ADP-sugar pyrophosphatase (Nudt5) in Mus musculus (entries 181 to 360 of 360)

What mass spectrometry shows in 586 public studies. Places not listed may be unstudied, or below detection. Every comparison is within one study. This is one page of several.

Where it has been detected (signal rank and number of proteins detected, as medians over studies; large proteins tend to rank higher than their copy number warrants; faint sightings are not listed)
- astrocytes — no. 2400 of 6800 (2 studies, 2000 to 2700)
- kidney — no. 2200 of 5800 (20 studies, middle half 1700 to 2500)
- neural stem cells — no. 1800 of 4000 (3 studies, 1200 to 2100)
- lung — no. 2300 of 6300 (15 studies, middle half 1900 to 2900)
- saliva — no. 1500 of 2700 (1 study)
- lung tumor-derived cells — no. 1200 of 1800 (1 study)
- muscle satellite cells — no. 1500 of 2700 (1 study)
- cortico-hippocampal neurons — no. 1800 of 3800 (1 study)
- monocytic MDSCs — no. 1300 of 1900 (1 study)
- lens fiber cells — no. 1400 of 2300 (1 study)
- kidney tubules — no. 2300 of 6100 (2 studies, 2300 to 2400)
- liver sinusoidal endothelial cells — no. 2400 of 6500 (1 study)
- B cells — no. 2500 of 6800 (2 studies, 2200 to 2700)
- CGR8 cells — no. 2400 of 6000 (1 study)
- calvaria — no. 2100 of 4600 (1 study)
- forepaw — no. 1800 of 3500 (1 study)
- alveolar macrophages — no. 2000 of 4000 (1 study)
- skin — no. 1600 of 2700 (3 studies, 1000 to 1800)
- Hoxb8-derived neutrophils — no. 1900 of 3900 (1 study)
- naive CD8+ T cells — no. 2100 of 4700 (2 studies)
- peripheral nerve — no. 1700 of 2900 (1 study)
- lung neutrophils — no. 2000 of 4000 (2 studies, 1500 to 2400)
- dorsal root ganglion — no. 2900 of 8800 (2 studies, 2600 to 3300)
- forebrain — no. 2700 of 7600 (1 study)
- sublingual gland — no. 2000 of 3900 (1 study)
- primary myoblasts — no. 2200 of 5000 (2 studies, 1900 to 2600)
- macrophages — no. 2300 of 5500 (2 studies, 2100 to 2600)
- colon — no. 2900 of 8200 (4 studies, 2500 to 3600)
- glomerulus — no. 2100 of 4200 (5 studies, 880 to 2900)
- hepatocytes — no. 2000 of 3900 (5 studies, 810 to 4200)
- pancreatic epithelial cells — no. 2400 of 5400 (1 study)
- ileum — no. 2000 of 3800 (2 studies, 790 to 3200)
- skin fibroblasts — no. 2400 of 5400 (1 study)
- hypothalamus — no. 2600 of 6300 (5 studies, 1200 to 3000)
- MPC3 cells — no. 1700 of 2500 (1 study)
- spinal cord — no. 2000 of 3400 (4 studies, 1800 to 3500)
- retina — no. 2300 of 4800 (7 studies, 1600 to 3700)
- bone marrow monocytes — no. 2200 of 4100 (1 study)
- thoracic aorta — no. 3000 of 7900 (1 study)
- brainstem — no. 2400 of 5000 (2 studies, 1800 to 3000)
- preosteoclasts — no. 2600 of 5600 (1 study)
- cerebral cortex — no. 2800 of 6600 (9 studies, middle half 2400 to 3200)
- cortical neurons — no. 2700 of 6200 (4 studies, 760 to 6000)
- corpus callosum — no. 2500 of 5100 (2 studies, 1900 to 3100)
- left ventricle — no. 2400 of 4900 (4 studies, 2200 to 3200)
- mixed forebrain culture — no. 2100 of 3300 (1 study)
- frontal cortex — no. 2600 of 5400 (2 studies, 2500 to 2800)
- blood basophils — no. 2200 of 3700 (1 study)
- skeletal muscle — no. 3100 of 7500 (2 studies, 2500 to 3700)
- muscle-tendon junction — no. 2100 of 3400 (1 study)
- tendon — no. 2200 of 3600 (1 study)
- kidney medullary cells — no. 2300 of 4200 (1 study)
- hippocampus — no. 2600 of 5300 (23 studies, middle half 2100 to 3100)
- hippocampal neurons — no. 3100 of 7300 (2 studies, 2100 to 4100)
- olfactory bulb — no. 2600 of 5200 (2 studies, 2200 to 3100)
- prefrontal cortex — no. 2900 of 6400 (1 study)
- submandibular gland — no. 2300 of 3900 (1 study)
- lung fibroblasts — no. 3100 of 7100 (1 study)
- heart — no. 2600 of 4800 (15 studies, middle half 2300 to 3200)
- granulosa cells — no. 2100 of 3200 (1 study)
- muscle — no. 2200 of 3500 (1 study)
- ML-1 cells — no. 3200 of 7000 (1 study)
- fibroblasts — no. 3000 of 6400 (2 studies, 2100 to 4000)
- osteoclasts — no. 2200 of 3400 (1 study)
- heart left ventricle — no. 2600 of 4600 (4 studies, 1700 to 3200)
- thalamus — no. 3600 of 8800 (1 study)
- cortical GFP-negative cells — no. 2600 of 4700 (1 study)
- right ventricle — no. 2700 of 4900 (2 studies, 2600 to 2800)
- brain endothelial cells — no. 2900 of 5500 (3 studies, 2600 to 3800)
- neural retina — no. 3200 of 6200 (2 studies, 2400 to 4000)
- striatum — no. 3100 of 5700 (7 studies, 1600 to 3700)
- peritoneal mast cells — no. 2800 of 4700 (1 study)
- distal colon — no. 3200 of 6000 (1 study)
- alveolar type 2 cells — no. 2500 of 3700 (1 study)
- brain — no. 3200 of 6000 (27 studies, middle half 2400 to 3600)
- round spermatids — no. 3300 of 6100 (2 studies, 3100 to 3500)
- soleus muscle — no. 2800 of 4200 (1 study)
- intestinal epithelial cells — no. 3600 of 7300 (1 study)
- cecum — no. 2900 of 4200 (1 study)
- peritoneal exudate cells — no. 3100 of 4700 (1 study)
- CLU177 cells — no. 2800 of 4100 (1 study)
- liver-recruited macrophages — no. 3000 of 4600 (1 study)
- colon epithelial cells — no. 3700 of 6800 (3 studies, 2000 to 4600)
- forebrain excitatory neurons — no. 3100 of 4700 (1 study)
- proximal colon — no. 3500 of 5900 (1 study)
- blood myeloid cells — no. 3700 of 6000 (1 study)
- embryo head — no. 4100 of 7400 (1 study)
- primary neurons — no. 5100 of 9200 (1 study)
- mammary xenograft tumor (Homo sapiens with Mus musculus) — no. 5100 of 8100 (1 study)

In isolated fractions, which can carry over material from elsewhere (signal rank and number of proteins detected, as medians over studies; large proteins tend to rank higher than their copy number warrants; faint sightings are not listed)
- MIN6 cells, culture medium — no. 86 of 1100 (1 study)
- mesothelial cells, cytosol — no. 420 of 4200 (1 study)
- C2C12 cells, cytoplasm — no. 810 of 6900 (1 study)
- stem cells, chromatin — no. 690 of 4300 (1 study)
- bone marrow, cytoplasm — no. 1100 of 7300 (1 study)
- MH-S cells, extracellular vesicles — no. 990 of 4300 (1 study)
- small intestinal epithelial cells, cytosol — no. 1100 of 4900 (1 study)
- bone marrow neutrophils, neutrophil extracellular traps — no. 1300 of 4600 (1 study)
- kidney, nuclear extract — no. 1600 of 7200 (1 study)
- bone marrow, membranes — no. 2500 of 8900 (1 study)
- hippocampus, cytosol — no. 2300 of 7800 (1 study)

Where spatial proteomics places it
- cytosol (UniProt gives nucleus) — E14TG2a cells
- cytoplasm (UniProt gives nucleus) — liver

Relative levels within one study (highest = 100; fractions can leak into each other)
- germinal vesicle oocytes 100, 1-cell embryo 90, metaphase II oocytes 82, 8-cell embryo 81, down to blastocyst 25
- left ventricle 100, right ventricle 80, left atrium 29, right atrium 28
- thymus 100, spleen 33, lung 16, kidney 3
- late 1-cell embryo 100, late 2-cell embryo 97, 4-cell embryo 95, 8-cell embryo 84, down to blastocyst 25
- BV-2 cells 100, cultured microglia 28, microglia 17
- gonadal adipose tissue 100, subcutaneous white adipose tissue 92, bone marrow 60, spleen 56, down to skeletal muscle 16
- paw skin 100, sciatic nerve 63, dorsal spinal cord 47, dorsal root ganglion 32
- fractions of neural stem cells: cytosol 100, whole 57, nucleus 10
- fractions of 4T1 cells: large extracellular vesicles 100, small extracellular vesicles 71, 2800 g pellet 50, blebbisomes 41, down to motile vesicles 14

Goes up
- LPS + IL-4 stimulation vs naive, in primary B cells from mouse lymph nodes, activated in culture: 1.9x (n=3)
- activated vs naive, in primary B cells from mouse lymph nodes: 3x (n=3)
- LPS and IL-4 (24 h) vs naive, in CD19+ B cells sorted from lymph nodes of adult C57BL/6 mice: 1.7x (n=3)
- anti-CD40 (40 h) vs naive, in B cells purified from lymph nodes of adult C57BL/6 mice: 1.6x (n=3)
- anti-IgM (40 h) vs naive, in B cells purified from lymph nodes of adult C57BL/6 mice: 2.7x (n=3)
- anti-IgM + anti-CD40 (40 h) vs naive, in B cells purified from lymph nodes of adult C57BL/6 mice: 2.9x (n=3)
- anti-IgM + anti-CD40 + IL-4 (40 h) vs naive, in B cells purified from lymph nodes of adult C57BL/6 mice: 2.3x (n=3)
- anti-IgM + IL-4 (40 h) vs naive, in B cells purified from lymph nodes of adult C57BL/6 mice: 1.7x (n=3)
- CD3/CD28 stimulation for 48 h vs not stimulated, Foxk1 knockout, in CD8+ T cells from wild-type mice: 2x (n=4)
- day 3 vs day 0 of reprogramming, wild-type, in mouse embryonic fibroblasts and early iPSC colonies during reprogramming with Yamanaka factors: 3x (n=3)
- day 3 vs day 0 of reprogramming, CYLD-deficient, in mouse embryonic fibroblasts and early iPSC colonies during reprogramming with Yamanaka factors: 3x (n=3)
- 48 h of epiblast-like cell induction vs untreated, in mouse embryonic stem cells (E14TG2a) differentiated towards epiblast-like cells: 1.5x (n=4)
- 72 h of epiblast-like cell induction vs untreated, in mouse embryonic stem cells (E14TG2a) differentiated towards epiblast-like cells: 1.8x (n=4)
- serum/LIF steady state vs 2iL ground state, in mouse E14Tg2a embryonic stem cells: 5.9x (n=3)
- epiblast-like stem cells (72 h) vs 2iL ground state, in mouse E14Tg2a embryonic stem cells: 4.8x (n=3)
- 2iL to serum/LIF for 1 day vs 2iL, in mouse E14Tg2a embryonic stem cells: 3.3x (n=3)
- 2iL to serum/LIF for 3 days vs 2iL, in mouse E14Tg2a embryonic stem cells: 4.7x (n=3)
- 2iL to serum/LIF for 7 days vs 2iL, in mouse E14Tg2a embryonic stem cells: 3.8x (n=3)
- hepatocyte-specific Atg7 knockout vs control, in cytoplasmic fraction of livers from 3-month-old C57BL/6 mice: 3.1x
- hepatocyte Atg7 knockout with p62 S351A vs control, in cytoplasmic fraction of livers from 3-month-old C57BL/6 mice: 1.9x
- 24 h activation with anti-CD3/CD28 vs resting, young mice, in naive CD4+ T cells purified from spleens of mice: 2.1x (n=3)
- postnatal day 5 vs day 2, in oocytes isolated from mouse ovaries: 4.2x (n=6)
- postnatal day 10 vs day 5, in oocytes isolated from mouse ovaries: 2.1x (n=6)
- postnatal day 15 vs day 10, in oocytes isolated from mouse ovaries: 1.9x (n=6)
- Pkp2 conditional knockout vs control, in right ventricle of mice: 1.5x (n=5)
- activated (CD11a-positive) vs control (CD11a-negative) CD4+ T cells, in wild-type mice, in flow-sorted splenic CD4+ T cells from Plasmodium chabaudi-infected mice at day 6 of infection: 1.6x (n=3)
- activated (CD11a-positive) vs control (CD11a-negative) CD4+ T cells, in P2rx7 knockout mice, in flow-sorted splenic CD4+ T cells from Plasmodium chabaudi-infected mice at day 6 of infection: 1.6x (n=3)

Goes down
- blastocyst vs full-grown oocyte, in blastocysts from C57BL/6J female x PWK/PhJ male mice, cultured in vitro from 8-cell embryos vs full-grown oocytes of C57BL/6J female mice: 8.8x (n=2)
- mTOR inhibitor (5 days) vs normal E4.5, in single pre-implantation mouse embryos: 1.7x (n=4)
- high-fat diet vs normal chow diet, in interscapular brown adipose tissue of mice: 1.3x (n=4)
- Zbed6 knockout vs wild type, in C2C12 mouse myoblast cells: 1.7x
- wild-type C. rodentium-attached cells (6 dpi) vs uninfected, in EpCAM+ colonic epithelial cells sorted from distal colon of C57BL/6 mice: 2.2x (n=3)
- CRM12 C. rodentium-attached cells (6 dpi) vs uninfected, in EpCAM+ colonic epithelial cells sorted from distal colon of C57BL/6 mice: 2.1x (n=3)
- CYLD-deficient vs wild-type, day 3 of reprogramming, in mouse embryonic fibroblasts and early iPSC colonies during reprogramming with Yamanaka factors: 1.6x (n=3)
- CYLD-deficient vs wild-type, day 4 of reprogramming, in mouse embryonic fibroblasts and early iPSC colonies during reprogramming with Yamanaka factors: 1.7x (n=3)
- 8 weeks high-fat diet vs 8 weeks regular chow, in epididymal visceral white adipose tissue of mice: 6x (n=5)
- 4 weeks high-fat diet then 4 weeks chow vs 8 weeks regular chow, in epididymal visceral white adipose tissue of mice: 2.1x (n=5)
- day 4 neutrophils vs day 0 progenitors, control cells, in neutrophils differentiated from mouse Hoxb8 cells for 4 days vs mouse Hoxb8 cell-derived progenitors, before differentiation: 2.3x (n=3)
- wild-type Citrobacter rodentium infection vs uninfected, in intestinal epithelial cells isolated from the colon of mice: 1.4x (n=2)
- differentiated enterocyte-like state (Wnt inhibition with IWP-2) vs crypt-like state (Wnt stimulation with CHIR99021), in mini-gut organoids grown from mouse Lgr5+ intestinal stem cells in Matrigel: 1.9x (n=3)
- differentiated (Wnt inhibition, IWP-2) vs crypt-like (Wnt stimulation, CHIR99021), in mini-gut organoids grown in Matrigel from mouse Lgr5+ intestinal stem cells: 1.9x (n=3)
- AML1-ETO-driven vs MLL-AF9-driven leukemia, in leukemia stem cell-enriched GFP+Kit+ bone marrow cells from mice transplanted with LSK cells transduced with an oncogene: 1.9x (n=4)
- p62 T352A knock-in vs p62 wild type, both with hepatocyte Atg7 knockout, in cytoplasmic fraction of livers from 3-month-old C57BL/6 mice: 2.2x
- tirapazamine-resistant subline (kept in 5 µM tirapazamine) vs parental line, in mouse MH22a hepatoma cells: 1.5x (n=3)
- 4F mini-oocytes (day 21) vs in vivo fully grown oocytes, in oocyte-like cells (mini-oocytes) induced in culture from mouse embryonic stem cells vs fully grown oocytes collected from ovaries of mice: 3.1x (n=3)
- 8F mini-oocytes (day 21) vs in vivo fully grown oocytes, in oocyte-like cells (mini-oocytes) induced in culture from mouse embryonic stem cells vs fully grown oocytes collected from ovaries of mice: 2.7x (n=3)
- E15.5 vs E14, in neocortex lysate of CD-1 mice: 2x (n=3)
- cycloheximide vs control, in mouse NIH/3T3 fibroblasts: 1.7x (n=4)

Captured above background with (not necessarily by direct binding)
- astrocyte TurboID pull-down vs tdTomato control pull-down, both LPS-injected, in streptavidin pull-downs of biotinylated proteins from cortex of adult mice with astrocyte-specific AAV expression: 5.2x (n=3)
- Twinkle-K320E-APEX2 vs empty vector, in APEX2 proximity-labelling streptavidin pull-downs from mouse C2C12 myoblasts: quantified only in K320E-APEX2 (n=3)
- TBK1 pull-down vs GFP alone, in affinity pull-downs from cultured mouse cells: 2.3x (n=8)
- TUBA4A pull-down vs GFP alone, in affinity pull-downs from cultured mouse cells: 2.2x (n=8)
- anti-GR pull-down vs IgG pull-down, in wild-type cells, in anti-GR ChIP pull-downs from mouse embryonic fibroblasts: 340x (n=3)

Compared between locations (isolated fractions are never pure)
- MoVes vs small EVs, in extracellular vesicles from mouse 4T1 breast cancer cells: 4.5x lower (n=3)
- MoVes vs large EVs, in extracellular vesicles from mouse 4T1 breast cancer cells: 8x lower (n=3)
- kidney vs liver, ZT4, in Mus musculus nuclear extract: 1.7x higher (n=3)
- kidney vs liver, ZT7, in Mus musculus nuclear extract: 1.7x higher (n=3)
- left atrium vs left ventricle, in heart tissue of mice: 3.4x lower (n=3)
- lung vs kidney, in Mus musculus: 4.9x higher (n=3)
- nucleus vs whole cell input, in mouse neural stem cells: 5.5x lower (n=4)
- nucleus vs cytosol, in mouse neural stem cells: 9.7x lower (n=4)
- right atrium vs right ventricle, in heart tissue of mice: 2.6x lower (n=3)
- thymus vs spleen, in Mus musculus: 2.6x higher (n=3)

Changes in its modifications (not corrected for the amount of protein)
- S10 phosphorylation (Q9JKX6): JAK2 V617F vs wild-type JAK2, both untreated, in mouse Ba/F3 pro-B cells expressing JAK2: 13x higher (n=4)
- S10 phosphorylation (Q9JKX6): EPO vs untreated, wild-type JAK2, in mouse Ba/F3 pro-B cells expressing JAK2: 11x higher (n=4)
- S10 phosphorylation (Q9JKX6): HBSS starvation (1 h) vs fed DMEM, in ULK1-re-expressing cells, in ULK1/ULK2 double knockout mouse embryonic fibroblasts: 2.2x higher (n=5)
- S10 phosphorylation (Q9JKX6): Fgfr2 lacking exon 18 fused to Bicc1 vs full-length Fgfr2 fused to Bicc1, in mouse NMuMG mammary epithelial cells stably expressing the indicated construct: 1.6x lower (n=3)
- S6 phosphorylation (Q9JKX6): high KCl (56 mM, 5 min) vs low KCl (5.6 mM, 5 min), in cultured hippocampal neurons from mouse embryos (DIV21): 1.7x higher (n=4)
- S6 phosphorylation (Q9JKX6): pilocarpine-induced status epilepticus vs mock treatment, both 4 h after, diazepam given to both, in hippocampus of adult male C57BL/6N mice: 1.3x higher (n=4)